LCMT1, Leucine carboxyl methyltransferase 1 in Bos taurus

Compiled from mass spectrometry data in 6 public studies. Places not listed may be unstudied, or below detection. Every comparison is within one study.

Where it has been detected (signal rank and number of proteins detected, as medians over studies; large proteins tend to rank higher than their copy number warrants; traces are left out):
- myoblasts | #1500 of 4800 (1 study)
- sperm | #1100 of 2500 (1 study)
- submandibular gland | #1400 of 3100 (1 study)
- soft palate epithelial cells (Bos taurus with Foot-and-mouth disease virus) | #1600 of 2400 (1 study)
- arcuate nucleus | #2300 of 4300 (1 study)
- kidney | #3000 of 5200 (1 study)